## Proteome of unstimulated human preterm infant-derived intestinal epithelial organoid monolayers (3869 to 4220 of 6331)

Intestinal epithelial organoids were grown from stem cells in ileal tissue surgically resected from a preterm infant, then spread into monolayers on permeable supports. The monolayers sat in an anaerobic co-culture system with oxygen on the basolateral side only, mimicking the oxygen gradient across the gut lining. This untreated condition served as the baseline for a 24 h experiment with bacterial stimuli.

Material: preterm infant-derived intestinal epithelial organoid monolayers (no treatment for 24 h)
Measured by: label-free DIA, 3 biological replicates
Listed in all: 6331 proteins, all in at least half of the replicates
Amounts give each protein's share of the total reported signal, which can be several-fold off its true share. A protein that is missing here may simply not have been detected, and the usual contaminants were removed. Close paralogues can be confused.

3869. BMP2K (BMP-2-inducible protein kinase): 11 ppm
3870. PDPR (Pyruvate dehydrogenase phosphatase regulatory subunit, mitochondrial): 11 ppm
3871. ANKZF1 (tRNA endonuclease ANKZF1): 11 ppm
3872. SIPA1L3 (Signal-induced proliferation-associated 1-like protein 3): 11 ppm
3873. MRTO4 (mRNA turnover protein 4 homolog): 11 ppm
3874. SUSD2 (Sushi domain-containing protein 2): 11 ppm
3875. EIF2B3 (Translation initiation factor eIF2B subunit gamma): 11 ppm
3876. RAB30 (Ras-related protein Rab-30): 11 ppm
3877. BABAM1 (BRISC and BRCA1-A complex member 1): 11 ppm
3878. RPP40 (Ribonuclease P protein subunit p40): 11 ppm
3879. GLYCTK (Glycerate kinase): 11 ppm
3880. CARD19 (Caspase recruitment domain-containing protein 19): 11 ppm
3881. IL32 (Interleukin-32): 11 ppm
3882. PYCR3 (Pyrroline-5-carboxylate reductase 3): 11 ppm
3883. FNDC3B (Fibronectin type III domain-containing protein 3B): 11 ppm
3884. LZTFL1 (Leucine zipper transcription factor-like protein 1): 11 ppm
3885. PLA2G12B (Group XIIB secretory phospholipase A2-like protein): 11 ppm
3886. MRPS26 (Small ribosomal subunit protein mS26): 11 ppm
3887. HTATSF1 (17S U2 SnRNP complex component HTATSF1): 11 ppm
3888. HNRNPLL (Heterogeneous nuclear ribonucleoprotein L-like): 11 ppm
3889. STK4 (Serine/threonine-protein kinase 4): 11 ppm
3890. GRAMD2B (GRAM domain-containing protein 2B): 11 ppm
3891. PROM1 (Prominin-1): 11 ppm
3892. CSNK1G2/CSNK1G1/CSNK1G3 (Casein kinase I isoform gamma-2): 11 ppm
3893. SLC4A1AP (Kanadaptin): 11 ppm
3894. PI4K2A (Phosphatidylinositol 4-kinase type 2-alpha): 11 ppm
3895. NT5DC3 (5'-nucleotidase domain-containing protein 3): 11 ppm
3896. ITM2C (Integral membrane protein 2C): 11 ppm
3897. TMEM238 (Transmembrane protein 238): 11 ppm
3898. RNF126 (E3 ubiquitin-protein ligase RNF126): 11 ppm
3899. SLC20A1 (Sodium-dependent phosphate transporter 1): 11 ppm
3900. MET (Hepatocyte growth factor receptor): 11 ppm
3901. CHMP4A (Charged multivesicular body protein 4a): 11 ppm
3902. AKR1B1 (Aldo-keto reductase family 1 member B1): 11 ppm
3903. TSR1 (Pre-rRNA-processing protein TSR1 homolog): 11 ppm
3904. ZC3H11A (Zinc finger CCCH domain-containing protein 11A): 11 ppm
3905. UBAP1 (Ubiquitin-associated protein 1): 11 ppm
3906. TMEM59 (Transmembrane protein 59): 11 ppm
3907. CASP8 (Caspase-8): 11 ppm
3908. TSC22D4 (TSC22 domain family protein 4): 11 ppm
3909. ISCA2 (Iron-sulfur cluster assembly 2 homolog, mitochondrial): 11 ppm
3910. DQX1 (ATP-dependent RNA helicase homolog DQX1): 11 ppm
3911. TEX10 (Testis-expressed protein 10): 11 ppm
3912. YTHDF1 (YTH domain-containing family protein 1): 11 ppm
3913. SLC26A2 (Sulfate transporter): 11 ppm
3914. NFS1 (Cysteine desulfurase): 11 ppm
3915. IRF6 (Interferon regulatory factor 6): 11 ppm
3916. RREB1 (Ras-responsive element-binding protein 1): 11 ppm
3917. TRIM27 (Zinc finger protein RFP): 11 ppm
3918. DNAJC1 (DnaJ homolog subfamily C member 1): 11 ppm
3919. RPRD1A/RPRD1B (Regulation of nuclear pre-mRNA domain-containing protein 1A): 11 ppm
3920. MMP14 (Matrix metalloproteinase-14): 11 ppm
3921. MT1A (Metallothionein-1A): 11 ppm
3922. BCAS2 (Pre-mRNA-splicing factor SPF27): 11 ppm
3923. MCCC1 (Methylcrotonoyl-CoA carboxylase subunit alpha, mitochondrial): 11 ppm
3924. AKT1 (RAC-alpha serine/threonine-protein kinase): 11 ppm
3925. SPTA1 (Spectrin alpha chain, erythrocytic 1): 11 ppm
3926. CDC42BPA (Serine/threonine-protein kinase MRCK alpha): 11 ppm
3927. CHPF (Chondroitin sulfate synthase 2): 11 ppm
3928. PFDN4 (Prefoldin subunit 4): 11 ppm
3929. YTHDC2 (3'-5' RNA helicase YTHDC2): 11 ppm
3930. RAB24 (Ras-related protein Rab-24): 11 ppm
3931. MRPL35 (Large ribosomal subunit protein bL35m): 11 ppm
3932. COMMD5 (COMM domain-containing protein 5): 11 ppm
3933. WFS1 (Wolframin): 11 ppm
3934. RP1 (Oxygen-regulated protein 1): 11 ppm
3935. STK17B (Serine/threonine-protein kinase 17B): 11 ppm
3936. GOLGA7 (Golgin subfamily A member 7): 11 ppm
3937. CRYZL1 (Quinone oxidoreductase-like protein 1): 11 ppm
3938. SH3D21 (SH3 domain-containing protein 21): 11 ppm
3939. TMEM259 (Membralin): 11 ppm
3940. DERPC (Decreased expression in renal and prostate cancer protein): 11 ppm
3941. TBC1D24 (TBC1 domain family member 24): 11 ppm
3942. HEXIM1 (Protein HEXIM1): 11 ppm
3943. TRMT11 (tRNA (guanine(10)-N(2))-methyltransferase TRMT11): 11 ppm
3944. TPPP (Tubulin polymerization-promoting protein): 11 ppm
3945. KIAA1191 (Putative monooxygenase p33MONOX): 11 ppm
3946. FLVCR1 (Choline/ethanolamine transporter FLVCR1): 11 ppm
3947. PATJ (InaD-like protein): 11 ppm
3948. EDEM3 (ER degradation-enhancing alpha-mannosidase-like protein 3): 11 ppm
3949. NOXO1 (NADPH oxidase organizer 1): 11 ppm
3950. TBCD (Tubulin-specific chaperone D): 11 ppm
3951. SFT2D2 (Vesicle transport protein SFT2B): 11 ppm
3952. SLC10A2 (Ileal sodium/bile acid cotransporter): 11 ppm
3953. ERI3 (ERI1 exoribonuclease 3): 11 ppm
3954. SLC29A1 (Equilibrative nucleoside transporter 1): 11 ppm
3955. PIK3CB (Phosphatidylinositol 4,5-bisphosphate 3-kinase catalytic subunit beta isoform): 11 ppm
3956. ERCC5 (DNA excision repair protein ERCC-5): 11 ppm
3957. CFAP20 (Cilia- and flagella-associated protein 20): 11 ppm
3958. ECSIT (Evolutionarily conserved signaling intermediate in Toll pathway, mitochondrial): 11 ppm
3959. STAT5B (Signal transducer and activator of transcription 5B): 11 ppm
3960. NUDT8 (Mitochondrial coenzyme A diphosphatase NUDT8): 10 ppm
3961. IMPA2 (Inositol monophosphatase 2): 10 ppm
3962. ZRANB2 (Zinc finger Ran-binding domain-containing protein 2): 10 ppm
3963. TMEM184A (Transmembrane protein 184A): 10 ppm
3964. UTRN (Utrophin): 10 ppm
3965. PLBD1 (Phospholipase B-like 1): 10 ppm
3966. BSPRY (B box and SPRY domain-containing protein): 10 ppm
3967. ALG10/ALG10B (Dol-P-Glc:Glc(2)Man(9)GlcNAc(2)-PP-Dol alpha-1,2-glucosyltransferase): 10 ppm
3968. CHMP7 (Charged multivesicular body protein 7): 10 ppm
3969. MLYCD (Malonyl-CoA decarboxylase, mitochondrial): 10 ppm
3970. MT1F (Metallothionein-1F): 10 ppm
3971. NPEPL1 (Probable aminopeptidase NPEPL1): 10 ppm
3972. IRGQ (Immunity-related GTPase family Q protein): 10 ppm
3973. DNAJB12 (DnaJ homolog subfamily B member 12): 10 ppm
3974. DHX29 (ATP-dependent RNA helicase DHX29): 10 ppm
3975. AAAS (Aladin): 10 ppm
3976. CSTF1 (Cleavage stimulation factor subunit 1): 10 ppm
3977. VTI1A (Vesicle transport through interaction with t-SNAREs homolog 1A): 10 ppm
3978. EXOSC1 (Exosome complex component CSL4): 10 ppm
3979. ZDHHC5 (Palmitoyltransferase ZDHHC5): 10 ppm
3980. QTRT1 (Queuine tRNA-ribosyltransferase catalytic subunit 1): 10 ppm
3981. UBE2R2 (Ubiquitin-conjugating enzyme E2 R2): 10 ppm
3982. MRPL28 (Large ribosomal subunit protein bL28m): 10 ppm
3983. H1-3 (Histone H1.3): 10 ppm
3984. SHTN1 (Shootin-1): 10 ppm
3985. NUP35 (Nucleoporin NUP35): 10 ppm
3986. IKBKG (NF-kappa-B essential modulator): 10 ppm
3987. CUX1 (Homeobox protein cut-like 1): 10 ppm
3988. DGKE (Diacylglycerol kinase epsilon): 10 ppm
3989. DIDO1 (Death-inducer obliterator 1): 10 ppm
3990. CUTC (Copper homeostasis protein cutC homolog): 10 ppm
3991. LIG3 (DNA ligase 3): 10 ppm
3992. SLC3A1 (Amino acid transporter heavy chain SLC3A1): 10 ppm
3993. EIF4G3 (Eukaryotic translation initiation factor 4 gamma 3): 10 ppm
3994. STRADB (STE20-related kinase adapter protein beta): 10 ppm
3995. ATE1 (Arginyl-tRNA--protein transferase 1): 10 ppm
3996. MGAT4B (Alpha-1,3-mannosyl-glycoprotein 4-beta-N-acetylglucosaminyltransferase B): 10 ppm
3997. RARS2 (Probable arginine--tRNA ligase, mitochondrial): 10 ppm
3998. SUMF1 (Formylglycine-generating enzyme): 10 ppm
3999. WDR45 (WD repeat domain phosphoinositide-interacting protein 4): 10 ppm
4000. STAM (Signal transducing adapter molecule 1): 10 ppm
4001. CES3 (Carboxylesterase 3): 10 ppm
4002. CDK13/CDK12 (Cyclin-dependent kinase 13): 10 ppm
4003. UPF2 (Regulator of nonsense transcripts 2): 10 ppm
4004. KDELR2 (ER lumen protein-retaining receptor 2): 10 ppm
4005. ABHD17B (Alpha/beta hydrolase domain-containing protein 17B): 10 ppm
4006. RAB29 (Ras-related protein Rab-7L1): 10 ppm
4007. METTL17 (Ribosome assembly protein METTL17, mitochondrial): 10 ppm
4008. AMACR (Alpha-methylacyl-CoA racemase): 10 ppm
4009. MBD2 (Methyl-CpG-binding domain protein 2): 10 ppm
4010. ANKS1A (Ankyrin repeat and SAM domain-containing protein 1A): 10 ppm
4011. GLTP (Glycolipid transfer protein): 10 ppm
4012. NOSTRIN (Nostrin): 10 ppm
4013. VPS16 (Vacuolar protein sorting-associated protein 16 homolog): 10 ppm
4014. BSCL2 (Seipin): 10 ppm
4015. MYBBP1A (Myb-binding protein 1A): 10 ppm
4016. MTMR1 (Phosphatidylinositol-3-phosphate phosphatase MTMR1): 10 ppm
4017. NELFA (Negative elongation factor A): 10 ppm
4018. NTPCR (Cancer-related nucleoside-triphosphatase): 10 ppm
4019. TMEM177 (Transmembrane protein 177): 10 ppm
4020. FOXK1 (Forkhead box protein K1): 10 ppm
4021. TBXAS1 (Thromboxane-A synthase): 10 ppm
4022. ALG8 (Dolichyl pyrophosphate Glc1Man9GlcNAc2 alpha-1,3-glucosyltransferase): 10 ppm
4023. POP7 (Ribonuclease P protein subunit p20): 10 ppm
4024. FUT8 (Alpha-(1,6)-fucosyltransferase): 10 ppm
4025. ELF1 (ETS-related transcription factor Elf-1): 10 ppm
4026. EXT2 (Exostosin-2): 10 ppm
4027. PARD3 (Partitioning defective 3 homolog): 10 ppm
4028. PRPF38B (Pre-mRNA-splicing factor 38B): 10 ppm
4029. UBE2E1 (Ubiquitin-conjugating enzyme E2 E1): 10 ppm
4030. LMTK2 (Serine/threonine-protein kinase LMTK2): 10 ppm
4031. SLC44A2 (Choline transporter-like protein 2): 10 ppm
4032. RTF1 (RNA polymerase-associated protein RTF1 homolog): 9.9 ppm
4033. PRSS2 (Trypsin-2): 9.9 ppm
4034. FHIT (Bis(5'-adenosyl)-triphosphatase): 9.9 ppm
4035. MAGI1 (Membrane-associated guanylate kinase, WW and PDZ domain-containing protein 1): 9.9 ppm
4036. VMA22 (Vacuolar ATPase assembly protein VMA22): 9.9 ppm
4037. GMIP (GEM-interacting protein): 9.9 ppm
4038. THEM4 (Acyl-coenzyme A thioesterase THEM4): 9.9 ppm
4039. TLR3 (Toll-like receptor 3): 9.9 ppm
4040. STX10 (Syntaxin-10): 9.9 ppm
4041. ALG6 (Dolichyl pyrophosphate Man9GlcNAc2 alpha-1,3-glucosyltransferase): 9.8 ppm
4042. CRELD2 (Protein disulfide isomerase CRELD2): 9.8 ppm
4043. ELP2 (Elongator complex protein 2): 9.8 ppm
4044. ZBTB7A (Zinc finger and BTB domain-containing protein 7A): 9.8 ppm
4045. PRORP (Mitochondrial ribonuclease P catalytic subunit): 9.8 ppm
4046. KDM3B (Lysine-specific demethylase 3B): 9.8 ppm
4047. BRD4 (Bromodomain-containing protein 4): 9.8 ppm
4048. SELENOH (Selenoprotein H): 9.8 ppm
4049. CBX5 (Chromobox protein homolog 5): 9.8 ppm
4050. CNOT11 (CCR4-NOT transcription complex subunit 11): 9.8 ppm
4051. CCDC134 (Coiled-coil domain-containing protein 134): 9.8 ppm
4052. TAMM41 (Phosphatidate cytidylyltransferase, mitochondrial): 9.8 ppm
4053. CLCN3 (H(+)/Cl(-) exchange transporter 3): 9.8 ppm
4054. CREB1 (Cyclic AMP-responsive element-binding protein 1): 9.8 ppm
4055. GTF3C4 (General transcription factor 3C polypeptide 4): 9.8 ppm
4056. TBK1 (Serine/threonine-protein kinase TBK1): 9.8 ppm
4057. UBAP2 (Ubiquitin-associated protein 2): 9.8 ppm
4058. UBAC1 (Ubiquitin-associated domain-containing protein 1): 9.7 ppm
4059. PRPF38A (Pre-mRNA-splicing factor 38A): 9.7 ppm
4060. TRAPPC11 (Trafficking protein particle complex subunit 11): 9.7 ppm
4061. TTC9C (Tetratricopeptide repeat protein 9C): 9.7 ppm
4062. PRAG1 (Inactive tyrosine-protein kinase PRAG1): 9.7 ppm
4063. AIDA (Axin interactor, dorsalization-associated protein): 9.7 ppm
4064. PANK1/PANK2/PANK3 (Pantothenate kinase 1): 9.7 ppm
4065. CBLC (E3 ubiquitin-protein ligase CBL-C): 9.7 ppm
4066. GLT8D1 (Glycosyltransferase 8 domain-containing protein 1): 9.7 ppm
4067. TPM2 (Tropomyosin beta chain): 9.7 ppm
4068. EFNA1 (Ephrin-A1): 9.7 ppm
4069. SMAD2 (Mothers against decapentaplegic homolog 2): 9.7 ppm
4070. ME3 (NADP-dependent malic enzyme, mitochondrial): 9.7 ppm
4071. PPCDC (Phosphopantothenoylcysteine decarboxylase): 9.7 ppm
4072. MGRN1 (E3 ubiquitin-protein ligase MGRN1): 9.7 ppm
4073. MKLN1 (Muskelin): 9.7 ppm
4074. PSMG1 (Proteasome assembly chaperone 1): 9.7 ppm
4075. PPWD1 (Peptidylprolyl isomerase domain and WD repeat-containing protein 1): 9.7 ppm
4076. GSTA2 (Glutathione S-transferase A2): 9.6 ppm
4077. WIPF3 (WAS/WASL-interacting protein family member 3): 9.6 ppm
4078. RPS6KA5 (Ribosomal protein S6 kinase alpha-5): 9.6 ppm
4079. NUDT16L1 (Tudor-interacting repair regulator protein): 9.6 ppm
4080. ATP7A (Copper-transporting ATPase 1): 9.6 ppm
4081. PEX16 (Peroxisomal membrane protein PEX16): 9.6 ppm
4082. PTP4A1 (Protein tyrosine phosphatase type IVA 1): 9.6 ppm
4083. CRNKL1 (Crooked neck-like protein 1): 9.6 ppm
4084. DMAP1 (DNA methyltransferase 1-associated protein 1): 9.6 ppm
4085. PEX11A (Peroxisomal membrane protein 11A): 9.6 ppm
4086. PRKD1/PRKD2 (Serine/threonine-protein kinase D1): 9.6 ppm
4087. PKIB (cAMP-dependent protein kinase inhibitor beta): 9.6 ppm
4088. PDPK1 (3-phosphoinositide-dependent protein kinase 1): 9.6 ppm
4089. TRAPPC13 (Trafficking protein particle complex subunit 13): 9.6 ppm
4090. ATRN (Attractin): 9.6 ppm
4091. LMBRD1 (Lysosomal cobalamin transport escort protein LMBD1): 9.6 ppm
4092. NEMF (Ribosome quality control complex subunit NEMF): 9.6 ppm
4093. TRPT1 (tRNA 2'-phosphotransferase 1): 9.5 ppm
4094. SUPT6H (Transcription elongation factor SPT6): 9.5 ppm
4095. SOWAHA (Ankyrin repeat domain-containing protein SOWAHA): 9.5 ppm
4096. TESC (Calcineurin B homologous protein 3): 9.5 ppm
4097. PRKACG (cAMP-dependent protein kinase catalytic subunit gamma): 9.5 ppm
4098. MTMR14 (Phosphatidylinositol-3,5-bisphosphate 3-phosphatase MTMR14): 9.5 ppm
4099. UBE2F (NEDD8-conjugating enzyme UBE2F): 9.5 ppm
4100. CASP4 (Caspase-4): 9.5 ppm
4101. PHF8 (Histone lysine demethylase PHF8): 9.5 ppm
4102. BLVRA (Biliverdin reductase A): 9.5 ppm
4103. COL18A1 (Collagen alpha-1(XVIII) chain): 9.5 ppm
4104. ZFYVE16 (Zinc finger FYVE domain-containing protein 16): 9.5 ppm
4105. TOX4 (TOX high mobility group box family member 4): 9.4 ppm
4106. CDX2 (Homeobox protein CDX-2): 9.4 ppm
4107. DHX36 (ATP-dependent DNA/RNA helicase DHX36): 9.4 ppm
4108. WDR37 (WD repeat-containing protein 37): 9.4 ppm
4109. CC2D1B (Coiled-coil and C2 domain-containing protein 1B): 9.4 ppm
4110. LCMT1 (Leucine carboxyl methyltransferase 1): 9.4 ppm
4111. GBA3 (Cytosolic beta-glucosidase): 9.4 ppm
4112. PGAP1 (GPI inositol-deacylase): 9.4 ppm
4113. NME7 (Nucleoside diphosphate kinase homolog 7): 9.4 ppm
4114. JMJD6 (Bifunctional arginine demethylase and lysyl-hydroxylase JMJD6): 9.4 ppm
4115. NXF1 (Nuclear RNA export factor 1): 9.4 ppm
4116. HDAC2 (Histone deacetylase 2): 9.4 ppm
4117. RAB20 (Ras-related protein Rab-20): 9.4 ppm
4118. GLMN (Glomulin): 9.3 ppm
4119. YME1L1 (ATP-dependent zinc metalloprotease YME1L1): 9.3 ppm
4120. TBC1D4 (TBC1 domain family member 4): 9.3 ppm
4121. VPS13C (Intermembrane lipid transfer protein VPS13C): 9.3 ppm
4122. SNX13 (Sorting nexin-13): 9.3 ppm
4123. CETN2 (Centrin-2): 9.3 ppm
4124. FPGT (Fucose-1-phosphate guanylyltransferase): 9.3 ppm
4125. APOBEC3C (DNA dC->dU-editing enzyme APOBEC-3C): 9.3 ppm
4126. PSIP1 (PC4 and SFRS1-interacting protein): 9.3 ppm
4127. PIK3C2B (Phosphatidylinositol 4-phosphate 3-kinase C2 domain-containing subunit beta): 9.3 ppm
4128. LRRC8D (Volume-regulated anion channel subunit LRRC8D): 9.2 ppm
4129. YBEY (Endoribonuclease YbeY): 9.2 ppm
4130. TFIP11 (Tuftelin-interacting protein 11): 9.2 ppm
4131. YTHDF2 (YTH domain-containing family protein 2): 9.2 ppm
4132. BACC1 (BPTF-associated chromatin complex component 1): 9.2 ppm
4133. FAR2 (Fatty acyl-CoA reductase 2): 9.2 ppm
4134. ATXN2 (Ataxin-2): 9.2 ppm
4135. LSG1 (Large subunit GTPase 1 homolog): 9.2 ppm
4136. NKIRAS2 (NF-kappa-B inhibitor-interacting Ras-like protein 2): 9.2 ppm
4137. VWA1 (von Willebrand factor A domain-containing protein 1): 9.2 ppm
4138. CLDN15 (Claudin-15): 9.2 ppm
4139. EIPR1 (EARP and GARP complex-interacting protein 1): 9.2 ppm
4140. CCNK (Cyclin-K): 9.2 ppm
4141. RPAP3 (RNA polymerase II-associated protein 3): 9.2 ppm
4142. MIEF1 (Mitochondrial dynamics protein MIEF1): 9.2 ppm
4143. RCOR1 (REST corepressor 1): 9.2 ppm
4144. RPP25L (Ribonuclease P protein subunit p25-like protein): 9.2 ppm
4145. MST1 (Hepatocyte growth factor-like protein): 9.1 ppm
4146. NRDC (Nardilysin): 9.1 ppm
4147. GNPTG (N-acetylglucosamine-1-phosphotransferase subunit gamma): 9.1 ppm
4148. DAB2 (Disabled homolog 2): 9.1 ppm
4149. AGAP1 (Arf-GAP with GTPase, ANK repeat and PH domain-containing protein 1): 9.1 ppm
4150. CNOT10 (CCR4-NOT transcription complex subunit 10): 9.1 ppm
4151. TBC1D2 (TBC1 domain family member 2A): 9.1 ppm
4152. BAG1 (BAG family molecular chaperone regulator 1): 9.1 ppm
4153. EXOSC2 (Exosome complex component RRP4): 9.1 ppm
4154. PHF14 (PHD finger protein 14): 9.1 ppm
4155. C6orf47 (Uncharacterized protein C6orf47): 9.1 ppm
4156. GTF2F2 (General transcription factor IIF subunit 2): 9.1 ppm
4157. BAG3 (BAG family molecular chaperone regulator 3): 9.1 ppm
4158. EPHA2 (Ephrin type-A receptor 2): 9.1 ppm
4159. ABHD5 (1-acylglycerol-3-phosphate O-acyltransferase ABHD5): 9.1 ppm
4160. UQCC1 (Ubiquinol-cytochrome c reductase complex assembly factor 1): 9 ppm
4161. VPS26C (Vacuolar protein sorting-associated protein 26C): 9 ppm
4162. TOR4A (Torsin-4A): 9 ppm
4163. SNTB2 (Beta-2-syntrophin): 9 ppm
4164. MTA3 (Metastasis-associated protein MTA3): 9 ppm
4165. ESRRA (Steroid hormone receptor ERR1): 9 ppm
4166. PLA2G15 (Lysosomal phospholipase A and acyltransferase): 9 ppm
4167. PPP1R1B (Protein phosphatase 1 regulatory subunit 1B): 9 ppm
4168. PHKA1 (Phosphorylase b kinase regulatory subunit alpha, skeletal muscle isoform): 9 ppm
4169. TIMMDC1 (Complex I assembly factor TIMMDC1, mitochondrial): 9 ppm
4170. SLC30A6 (Zinc transporter 6): 9 ppm
4171. KCTD21 (BTB/POZ domain-containing protein KCTD21): 9 ppm
4172. NMNAT1 (Nicotinamide/nicotinic acid mononucleotide adenylyltransferase 1): 8.9 ppm
4173. TRAPPC12 (Trafficking protein particle complex subunit 12): 8.9 ppm
4174. MSL1 (Male-specific lethal 1 homolog): 8.9 ppm
4175. GLS2 (Glutaminase liver isoform, mitochondrial): 8.9 ppm
4176. TECPR1 (Tectonin beta-propeller repeat-containing protein 1): 8.9 ppm
4177. GCLM (Glutamate--cysteine ligase regulatory subunit): 8.9 ppm
4178. PEX26 (Peroxisome assembly protein 26): 8.9 ppm
4179. FAF1 (FAS-associated factor 1): 8.9 ppm
4180. INSR (Insulin receptor): 8.8 ppm
4181. TM6SF2 (Transmembrane 6 superfamily member 2): 8.8 ppm
4182. PIEZO1 (Piezo-type mechanosensitive ion channel component 1): 8.8 ppm
4183. ARRB2 (Beta-arrestin-2): 8.8 ppm
4184. SPAST (Spastin): 8.8 ppm
4185. PRPF39 (Pre-mRNA-processing factor 39): 8.8 ppm
4186. MAST2 (Microtubule-associated serine/threonine-protein kinase 2): 8.8 ppm
4187. DIPK1A (Divergent protein kinase domain 1A): 8.8 ppm
4188. PPP1R21 (Protein phosphatase 1 regulatory subunit 21): 8.8 ppm
4189. LRP10 (Low-density lipoprotein receptor-related protein 10): 8.8 ppm
4190. STAG2 (Cohesin subunit SA-2): 8.8 ppm
4191. MOGAT3 (2-acylglycerol O-acyltransferase 3): 8.8 ppm
4192. XRCC4 (DNA repair protein XRCC4): 8.8 ppm
4193. RPF2 (Ribosome production factor 2 homolog): 8.8 ppm
4194. CWC22 (Pre-mRNA-splicing factor CWC22 homolog): 8.7 ppm
4195. BAG5 (BAG family molecular chaperone regulator 5): 8.7 ppm
4196. ZC3H14 (Zinc finger CCCH domain-containing protein 14): 8.7 ppm
4197. MYO3B (Myosin-IIIb): 8.7 ppm
4198. GORASP1 (Golgi reassembly-stacking protein 1): 8.7 ppm
4199. VPS11 (Vacuolar protein sorting-associated protein 11 homolog): 8.7 ppm
4200. THOC5 (THO complex subunit 5): 8.7 ppm
4201. PTPN12 (Tyrosine-protein phosphatase non-receptor type 12): 8.7 ppm
4202. SLC9A3 (Sodium/hydrogen exchanger 3): 8.7 ppm
4203. VPS18 (Vacuolar protein sorting-associated protein 18 homolog): 8.6 ppm
4204. ITSN2 (Intersectin-2): 8.6 ppm
4205. TBC1D5 (TBC1 domain family member 5): 8.6 ppm
4206. MBLAC2 (Acyl-coenzyme A thioesterase MBLAC2): 8.6 ppm
4207. SMARCC1 (SWI/SNF complex subunit SMARCC1): 8.6 ppm
4208. ICOSLG (ICOS ligand): 8.6 ppm
4209. VPS53 (Vacuolar protein sorting-associated protein 53 homolog): 8.6 ppm
4210. KIFBP (KIF-binding protein): 8.6 ppm
4211. MPP7 (MAGUK p55 subfamily member 7): 8.6 ppm
4212. IVNS1ABP (Influenza virus NS1A-binding protein): 8.6 ppm
4213. FER1L6 (Fer-1-like protein 6): 8.6 ppm
4214. ATP11B (Phospholipid-transporting ATPase IF): 8.6 ppm
4215. LARP4 (La-related protein 4): 8.6 ppm
4216. GAB1 (GRB2-associated-binding protein 1): 8.6 ppm
4217. ATPAF2 (ATP synthase mitochondrial F1 complex assembly factor 2): 8.6 ppm
4218. ACE (Angiotensin-converting enzyme): 8.5 ppm
4219. FBXL20 (F-box/LRR-repeat protein 20): 8.5 ppm
4220. TPK1 (Thiamine pyrophosphokinase 1): 8.5 ppm